# Protein composition of fresh beef sirloin muscle

Fresh sirloin (loin) steak from cattle, bought from a butcher, was homogenised in a strong detergent and urea buffer, and the soluble proteins were digested and measured by label-free mass spectrometry. The work characterises natural meat as a reference for plant-based scaffolds for cultured meat, and it sets fresh tissue against tissue decellularized with SDS.

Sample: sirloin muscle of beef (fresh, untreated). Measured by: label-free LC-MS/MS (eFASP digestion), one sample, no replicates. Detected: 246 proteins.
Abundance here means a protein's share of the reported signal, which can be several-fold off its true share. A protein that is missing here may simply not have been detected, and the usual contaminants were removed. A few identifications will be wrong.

• ACTA1/ACTC1/ACTA2/… – Actin, alpha skeletal muscle [P68138] [200000 ppm]
• ACTG1 – Actin, cytoplasmic 2 [P63258] [110000 ppm]
• MYH4 – Myosin heavy chain 4 [E1BP87] [49000 ppm]
• MYH1 – Myosin-1 [Q9BE40] [47000 ppm]
• MYH7 – Myosin-7 [Q9BE39] [40000 ppm]
• MYH2 – Myosin-2 [Q9BE41] [39000 ppm]
• TPM2 – Tropomyosin beta chain [Q5KR48] [38000 ppm]
• ENO3 – Beta-enolase [Q3ZC09] [25000 ppm]
• GAPDH – Glyceraldehyde-3-phosphate dehydrogenase [P10096] [24000 ppm]
• TPM3 – Tropomyosin alpha-3 chain [Q5KR47] [20000 ppm]
• A0A3Q1LFQ2 – Tropomyosin 3 [20000 ppm]
• TPM1 – Tropomyosin alpha-1 chain [Q5KR49] [19000 ppm]
• ALDOA – Fructose-bisphosphate aldolase [A6QLL8] [18000 ppm]
• CKM – Creatine kinase M-type [Q9XSC6] [16000 ppm]
• MYL1 – Myosin light chain 1/3, skeletal muscle isoform [A0JNJ5] [15000 ppm]
• CA3 – Carbonic anhydrase 3 [Q3SZX4] [14000 ppm]
• ENO1 – Alpha-enolase [Q9XSJ4] [11000 ppm]
• MYL6B – Myosin light chain 6B [Q148H2] [11000 ppm]
• MYLPF – Myosin regulatory light chain 2, skeletal muscle isoform [Q0P571] [11000 ppm]
• TNNI2 – Troponin I2, fast skeletal type [F6QIC1] [9400 ppm]
• Tnnt3 – Troponin T fast skeletal muscle type [Q8MKH8] [8400 ppm]
• LDHA – L-lactate dehydrogenase A chain [P19858] [7800 ppm]
• A0A3Q1LL35 – Uncharacterized protein [7400 ppm]
• PKM2 – Pyruvate kinase [A5D984] [7300 ppm]
• LDHB – L-lactate dehydrogenase B chain [Q5E9B1] [6200 ppm]
• PKM – pyruvate kinase [B3IVN4] [5600 ppm]
• TPI1 – Triosephosphate isomerase [Q5E956] [5400 ppm]
• PGAM2 – Phosphoglycerate mutase 2 [Q32KV0] [5000 ppm]
• PYGM – Glycogen phosphorylase, muscle form [P79334] [4700 ppm]
• TNNC2 – Troponin C type 2 (Fast) [Q148C2] [4400 ppm]
• ACTN3 – Alpha-actinin-3 [Q0III9] [3900 ppm]
• HSPB1 – Heat shock protein beta-1 [Q3T149] [3500 ppm]
• ALB – Albumin [P02769] [3400 ppm]
• TNNC1 – Troponin C, slow skeletal and cardiac muscles [P63315] [3100 ppm]
• ACTN2 – Alpha-actinin-2 [Q3ZC55] [3000 ppm]
• PGK1 – Phosphoglycerate kinase 1 [Q3T0P6] [2900 ppm]
• ATP2A2 – Calcium-transporting ATPase [F1MPR3] [2700 ppm]
• ATP2A1 – Sarcoplasmic/endoplasmic reticulum calcium ATPase 1 [Q0VCY0] [2600 ppm]
• CALM – Calmodulin [P62157] [2500 ppm]
• PGM1 – Phosphoglucomutase-1 [Q08DP0] [2500 ppm]
• FHL1 – Four and a half LIM domains 1 [F1MR86] [2400 ppm]
• MB – Myoglobin [P02192] [2200 ppm]
• AK1 – Adenylate kinase isoenzyme 1 [P00570] [1800 ppm]
• LDB3 – LIM domain binding 3 [A0A3Q1M1H0] [1700 ppm]
• CASQ1 – Calsequestrin [Q05JF3] [1700 ppm]
• HSPA1A/HSPA1B – Heat shock 70 kDa protein 1A [Q27975] [1700 ppm]
• HSPA8 – Heat shock cognate 71 kDa protein [P19120] [1600 ppm]
• HBA – Hemoglobin subunit alpha [P01966] [1600 ppm]
• NEB – Nebulin [A0A3Q1MC60] [1600 ppm]
• HSPB6 – Heat shock protein beta-6 [Q148F8] [1500 ppm]
• KBTBD11 – Kelch repeat and BTB domain containing 11 [E1BF13] [1500 ppm]
• MYOM2 – Myomesin 2 [E1BF23] [1400 ppm]
• MYBPC1 – MYBPC1 protein [A6QP89] [1300 ppm]
• F8SWQ9 – Slow skeletal troponin I [1300 ppm]
• PEBP1 – Phosphatidylethanolamine-binding protein 1 [P13696] [1200 ppm]
• DES – Desmin [O62654] [1200 ppm]
• MYH15 – Myosin heavy chain 15 [A0A3Q1LL07] [1200 ppm]
• TNNT1 – Troponin T, slow skeletal muscle [Q8MKH6] [1100 ppm]
• MYBPC2 – Myosin binding protein C2 [E1BNV1] [1100 ppm]
• FLNC – Filamin C [A0A3Q1M304] [1100 ppm]
• MYL2 – Myosin regulatory light chain 2, ventricular/cardiac muscle isoform [Q3SZE5] [1100 ppm]
• PFKM – ATP-dependent 6-phosphofructokinase, muscle type [Q0IIG5] [1100 ppm]
• ACTN1 – Alpha-actinin-1 [Q3B7N2] [1000 ppm]
• ACTN4 – Alpha-actinin-4 [A5D7D1] [940 ppm]
• CRYAB – Alpha-crystallin B chain [P02510] [880 ppm]
• CSRP3 – Cysteine and glycine-rich protein 3 [Q4U0T9] [870 ppm]
• H3-3A/H3-5 – Histone H3.3 [Q5E9F8] [860 ppm]
• A0A3Q1NI96 – Ig-like domain-containing protein [800 ppm]
• MYOZ1 – Myozenin-1 [Q8SQ24] [780 ppm]
• PARK7 – Parkinson disease protein 7 homolog [Q5E946] [770 ppm]
• YWHAG – 14-3-3 protein gamma [P68252] [760 ppm]
• GPD1 – Glycerol-3-phosphate dehydrogenase [NAD(+)], cytoplasmic [Q5EA88] [750 ppm]
• SYNM – Synemin [E1BIS6] [730 ppm]
• PDLIM5 – PDZ and LIM domain 5 [Q3ZBU0] [710 ppm]
• BIN1 – Bridging integrator 1 [Q2KJ23] [710 ppm]
• A0A3Q1LJ98 – Ig-like domain-containing protein [690 ppm]
• MYL3 – Myosin light chain 3 [P85100] [670 ppm]
• GPI – Glucose-6-phosphate isomerase [Q3ZBD7] [660 ppm]
• MYOT – Myotilin [Q0VCX9] [650 ppm]
• MDH1 – Malate dehydrogenase, cytoplasmic [Q3T145] [630 ppm]
• LGALS1 – Galectin-1 [P11116] [630 ppm]
• PDLIM3 – PDZ and LIM domain protein 3 [Q3SYZ8] [600 ppm]
• CKMT2 – Creatine kinase S-type, mitochondrial [Q3ZBP1] [590 ppm]
• MYOM1 – Myomesin 1 [F1MME6] [590 ppm]
• ATP5F1B – ATP synthase F(1) complex catalytic subunit beta, mitochondrial [P00829] [570 ppm]
• HBB – Hemoglobin subunit beta [P02070] [570 ppm]
• CFL2 – Cofilin-2 [Q148F1] [550 ppm]
• ATP5F1A – ATP synthase F(1) complex subunit alpha, mitochondrial [P19483] [520 ppm]
• H2BC12/H2BC15 – Histone H2B type 1 [P62808] [500 ppm]
• DBI – Acyl-CoA-binding protein [P07107] [490 ppm]
• A0A3Q1M6F2 – Ig-like domain-containing protein [490 ppm]
• MDH2 – Malate dehydrogenase, mitochondrial [Q32LG3] [470 ppm]
• AGL – Glycogen debranching enzyme [F1MHT1] [450 ppm]
• APOBEC2 – Probable C->U-editing enzyme APOBEC-2 [Q3SYR3] [450 ppm]
• GOT2 – Aspartate aminotransferase, mitochondrial [P12344] [440 ppm]
• HSPG2 – Heparan sulfate proteoglycan 2 [F1MER7] [440 ppm]
• MSRA – Mitochondrial peptide methionine sulfoxide reductase [P54149] [420 ppm]
• TRIM72 – Tripartite motif containing 72 [E1BE77] [400 ppm]
• PRDX1 – Peroxiredoxin-1 [Q5E947] [400 ppm]
• EEF2 – Elongation factor 2 [Q3SYU2] [390 ppm]
• PFN2 – Profilin-2 [Q09430] [380 ppm]
• SOD1 – Superoxide dismutase [Cu-Zn] [P00442] [370 ppm]
• IGFN1 – Immunoglobulin like and fibronectin type III domain containing 1 [G3MZU6] [360 ppm]
• FLNA – Filamin A [F1N169] [350 ppm]
• IDH2 – Isocitrate dehydrogenase [NADP], mitochondrial [Q04467] [350 ppm]
• YWHAE – 14-3-3 protein epsilon [P62261] [320 ppm]
• PRDX6 – Peroxiredoxin-6 [O77834] [310 ppm]
• MYH14 – Myosin heavy chain 14 [F1MM57] [300 ppm]
• MYH9 – Myosin heavy chain 9 [F1MQ37] [300 ppm]
• SYNPO2 – SYNPO2 protein [A4IFK4] [300 ppm]
• A0A3Q1MQU9 – Ig-like domain-containing protein [290 ppm]
• IGL@ – IGL@ protein [Q3T101] [280 ppm]
• EEF1A2/EEF1A1 – Elongation factor 1-alpha 2 [Q32PH8] [270 ppm]
• NRAP – Nebulin related anchoring protein [A0A3Q1MFL5] [260 ppm]
• SMYD1 – SET and MYND domain containing 1 [A0A3Q1LV38] [260 ppm]
• COX4I1 – Cytochrome c oxidase subunit 4 isoform 1, mitochondrial [P00423] [250 ppm]
• SLC25A4/SLC25A5/SLC25A6 – ADP/ATP translocase 1 [P02722] [230 ppm]
• A0A3Q1ME08 – Titin [230 ppm]
• TF – Serotransferrin [Q29443] [230 ppm]
• A0A3Q1NFY4 – Ig-like domain-containing protein [230 ppm]
• A0A3Q1M3L6 – Ig-like domain-containing protein [220 ppm]
• PDLIM7 – PDZ and LIM domain protein 7 [Q3SX40] [220 ppm]
• HMCN1 – Hemicentin 1 [E1BE11] [220 ppm]
• GOT1 – Aspartate aminotransferase, cytoplasmic [P33097] [210 ppm]
• FABP3 – Fatty acid-binding protein, heart [P10790] [210 ppm]
• ANXA6 – Annexin A6 [P79134] [200 ppm]
• KLHL41 – KBTBD10 protein [A4FV78] [200 ppm]
• MYOZ2 – Myozenin-2 [Q5E9V3] [190 ppm]
• TUBB4B/TUBB4A – Tubulin beta-4B chain [Q3MHM5] [190 ppm]
• FBP2 – Fructose-1,6-bisphosphatase isozyme 2 [Q2KJJ9] [190 ppm]
• MUSTN1 – Musculoskeletal embryonic nuclear protein 1 [Q32KU9] [190 ppm]
• MACROD1 – ADP-ribose glycohydrolase MACROD1 [Q2KHU5] [180 ppm]
• UQCRC1 – Cytochrome b-c1 complex subunit 1, mitochondrial [P31800] [180 ppm]
• VIM – Vimentin [P48616] [170 ppm]
• NIPSNAP2 – Glioblastoma amplified sequence [Q3SWX4] [170 ppm]
• PLN – Phospholamban [A4IFH6] [170 ppm]
• HSPB7 – Heat shock protein family B (small) member 7 [A0A3Q1LP42] [160 ppm]
• COX5A – Cytochrome c oxidase subunit 5A, mitochondrial [P00426] [160 ppm]
• MYBPH – Myosin binding protein H [Q0VBZ1] [160 ppm]
• UGP2 – UTP--glucose-1-phosphate uridylyltransferase [Q07130] [160 ppm]
• STBD1 – Starch binding domain 1 [E1BAJ4] [150 ppm]
• YWHAZ – 14-3-3 protein zeta/delta [P63103] [150 ppm]
• MYLK2 – Myosin light chain kinase 2, skeletal/cardiac muscle [A4IFM7] [150 ppm]
• DNAH10 – Dynein axonemal heavy chain 10 [F1MSP8] [150 ppm]
• TXN – Thioredoxin [O97680] [150 ppm]
• HSP90AA1 – Heat shock protein HSP 90-alpha [Q76LV2] [140 ppm]
• PHPT1 – 14 kDa phosphohistidine phosphatase [Q32PA4] [140 ppm]
• PCMT1 – Protein-L-isoaspartate(D-aspartate) O-methyltransferase [P15246] [140 ppm]
• TPPP3 – Tubulin polymerization-promoting protein family member 3 [Q3ZCC8] [140 ppm]
• ACO2 – Aconitate hydratase, mitochondrial [P20004] [140 ppm]
• SRL – Sarcoplasmic reticulum glycoprotein-like [F1MJW7] [140 ppm]
• VDAC1 – Non-selective voltage-gated ion channel VDAC1 [P45879] [140 ppm]
• PDHA1 – Pyruvate dehydrogenase E1 component subunit alpha, somatic form, mitochondrial [A7MB35] [130 ppm]
• ATP5F1D – ATP synthase F(1) complex subunit delta, mitochondrial [P05630] [120 ppm]
• LMCD1 – LIM and cysteine-rich domains protein 1 [Q17QE2] [120 ppm]
• PLEC – Plectin [A0A3Q1LXK9] [120 ppm]
• CS – Citrate synthase, mitochondrial [Q29RK1] [120 ppm]
• SMTNL2 – Smoothelin-like protein 2 [Q2KI85] [110 ppm]
• SYNPO2L – Synaptopodin 2 like [E1BDC7] [110 ppm]
• A0A3Q1M3D7 – Ig-like domain-containing protein [110 ppm]
• PSMB5 – Proteasome subunit beta type-5 [Q32KL2] [110 ppm]
• STIP1 – Stress-induced-phosphoprotein 1 [Q3ZBZ8] [110 ppm]
• ADSS1 – Adenylosuccinate synthetase isozyme 1 [A5PJR4] [110 ppm]
• ACYP2 – Acylphosphatase-2 [P07033] [110 ppm]
• A0A3Q1N3I9 – Ig-like domain-containing protein [110 ppm]
• PHKG1 – phosphorylase kinase [Q29RI2] [110 ppm]
• CRYZ – Zeta-crystallin [O97764] [110 ppm]
• SLC25A3 – Solute carrier family 25 member 3 [P12234] [110 ppm]
• COX5B – Cytochrome c oxidase subunit 5B, mitochondrial [P00428] [100 ppm]
• AMPD1 – AMP deaminase [A6QPA7] [100 ppm]
• FGA – Fibrinogen alpha chain [P02672] [97 ppm]
• ESD – S-formylglutathione hydrolase [Q08E20] [97 ppm]
• FHL3 – Four and a half LIM domains protein 3 [Q3ZBI6] [94 ppm]
• GYS1 – Glycogen [starch] synthase, muscle [A7MB78] [93 ppm]
• ATP5MF – ATP synthase F(0) complex subunit f, mitochondrial [Q28851] [91 ppm]
• MYOM3 – Myomesin 3 [E1BCU2] [91 ppm]
• ANXA2 – Annexin A2 [P04272] [90 ppm]
• SMPX – Small muscular protein [Q3ZBD4] [90 ppm]
• NDUFA4 – Cytochrome c oxidase subunit NDUFA4 [Q01321] [87 ppm]
• GSTP1 – Glutathione S-transferase P [P28801] [87 ppm]
• SUCLA2 – Succinate--CoA ligase [ADP-forming] subunit beta, mitochondrial [Q148D5] [85 ppm]
• JSRP1 – Junctional sarcoplasmic reticulum protein 1 [Q2YDF7] [83 ppm]
• PSMA3 – Proteasome subunit alpha type-3 [Q58DU5] [83 ppm]
• FCRL3 – Fc receptor like 3 [F1MTH5] [82 ppm]
• NNT – NAD(P) transhydrogenase, mitochondrial [P11024] [81 ppm]
• DLD – Dihydrolipoyl dehydrogenase, mitochondrial [F1N206] [81 ppm]
• VCL – Vinculin [A0A3Q1LIB4] [81 ppm]
• UBA52/RPS27A/UBB/… – Ubiquitin-ribosomal protein eL40 fusion protein [P63048] [78 ppm]
• HSPB2 – Heat shock 27kDa protein 2 [F1MBR1] [77 ppm]
• VDAC2 – Non-selective voltage-gated ion channel VDAC2 [P68002] [76 ppm]
• ALDH1A1 – Aldehyde dehydrogenase 1A1 [P48644] [75 ppm]
• COX6B1 – Cytochrome c oxidase subunit 6B1 [P00429] [73 ppm]
• PHKB – Phosphorylase b kinase regulatory subunit [A0A3Q1MEK8] [72 ppm]
• COL6A1 – Collagen type VI alpha 1 chain [E1BI98] [72 ppm]
• DCN – Decorin [P21793] [72 ppm]
• TCAP – Telethonin [Q6T8D8] [71 ppm]
• CAMK2A – calcium/calmodulin-dependent protein kinase [A0A3Q1MKC7] [70 ppm]
• SDHA – Succinate dehydrogenase [ubiquinone] flavoprotein subunit, mitochondrial [P31039] [69 ppm]
• AHNAK – AHNAK nucleoprotein [A0A3Q1NE82] [68 ppm]
• AAMDC – Mth938 domain-containing protein [Q32PA8] [67 ppm]
• PPP1R1A – Protein phosphatase 1 regulatory inhibitor subunit 1A [F1N3V8] [67 ppm]
• KLHL40 – KBTBD5 protein [A6H7I0] [66 ppm]
• DLST – Dihydrolipoyllysine-residue succinyltransferase component of 2-oxoglutarate dehydrogenase complex, mitochondrial [P11179] [65 ppm]
• ANXA5 – Annexin A5 [P81287] [64 ppm]
• ARHGDIA – Rho GDP-dissociation inhibitor 1 [P19803] [64 ppm]
• LMNA – Lamin A/C [F1MYG5] [63 ppm]
• GSN – Gelsolin [Q3SX14] [63 ppm]
• UQCRC2 – Cytochrome b-c1 complex subunit 2, mitochondrial [P23004] [62 ppm]
• RAN – GTP-binding nuclear protein Ran [Q3T054] [60 ppm]
• PCBP1 – Poly(rC)-binding protein 1 [Q5E9A3] [60 ppm]
• TUBB5 – Tubulin beta-5 chain [Q2KJD0] [59 ppm]
• SYPL2 – Synaptophysin-like 2 [Q0VBZ3] [58 ppm]
• MPST – Sulfurtransferase [Q3MHG3] [56 ppm]
• CAPZB – F-actin-capping protein subunit beta [A0A3Q1N8A3] [56 ppm]
• HSPD1 – 60 kDa heat shock protein, mitochondrial [P31081] [51 ppm]
• LAMC1 – Laminin subunit gamma 1 [F1MD77] [49 ppm]
• TMOD1 – Tropomodulin-1 [A0JNC0] [48 ppm]
• NDUFC2 – NADH dehydrogenase [ubiquinone] 1 subunit C2 [Q02827] [48 ppm]
• NID1 – NID1 protein [A6QNS6] [47 ppm]
• COX6C – Cytochrome c oxidase subunit 6C [P04038] [46 ppm]
• COL1A1 – Collagen alpha-1(I) chain [P02453] [45 ppm]
• ALDH2 – Aldehyde dehydrogenase, mitochondrial [P20000] [45 ppm]
• HSPA5 – Endoplasmic reticulum chaperone BiP [Q0VCX2] [45 ppm]
• QDPR – Dihydropteridine reductase [Q3T0Z7] [44 ppm]
• PDCD5 – Programmed cell death protein 5 [Q2HJH9] [41 ppm]
• IMMT – MICOS complex subunit MIC60 [Q2NL19] [40 ppm]
• PRKAR1A – cAMP-dependent protein kinase type I-alpha regulatory subunit [P00514] [40 ppm]
• RYR1 – Ryanodine receptor 1 [A0A3Q1N1B8] [39 ppm]
• BAG3 – BAG cochaperone 3 [F1MIU2] [39 ppm]
• HAGH – Hydroxyacylglutathione hydrolase, mitochondrial [Q3B7M2] [38 ppm]
• DPYSL2 – Dihydropyrimidinase-related protein 2 [O02675] [35 ppm]
• CAPN2 – Calpain-2 catalytic subunit [Q27971] [33 ppm]
• H1-1/H1-3 – Histone H1.1 [G3N131] [33 ppm]
• CAPN1 – Calpain-1 catalytic subunit [Q27970] [33 ppm]
• PPP1CB – Serine/threonine-protein phosphatase PP1-beta catalytic subunit [Q3SWW9] [31 ppm]
• LAMA2 – Laminin subunit alpha 2 [F1MMT2] [28 ppm]
• COL6A3 – Collagen type VI alpha 3 chain [E1BB91] [28 ppm]
• PHKA1 – Phosphorylase b kinase regulatory subunit [G3X778] [26 ppm]
• HHATL – Hedgehog acyltransferase-like [Q0IIH6] [25 ppm]
• ACADVL – Very long-chain specific acyl-CoA dehydrogenase, mitochondrial [P48818] [22 ppm]
• COL1A2 – Collagen alpha-2(I) chain [P02465] [22 ppm]
• COL12A1 – Collagen type XII alpha 1 chain [F1N401] [18 ppm]
• C3 – Complement C3 [Q2UVX4] [15 ppm]
• LAMB2 – Laminin, beta 2 (laminin S) [E1BDK6] [10 ppm]
• CACNA1S – Voltage-dependent L-type calcium channel subunit alpha [G3MZ07] [6.5 ppm]
• COL6A2 – Collagen type VI alpha 2 chain [F1MKG2] [5.8 ppm]

Contractile proteins dominate the list: actin, myosin heavy chains, tropomyosins and fast troponins, along with glycolytic enzymes, creatine kinase M-type and carbonic anhydrase 3. Both fast and slow isoforms are present, such as MYH7 and troponin C1, which fits a mixed fibre-type muscle, but myosin heavy chain isoforms share most of their peptides, so their individual assignments are uncertain. Albumin reflects blood retained in the meat. The replicates are repeat injections, not separate animals.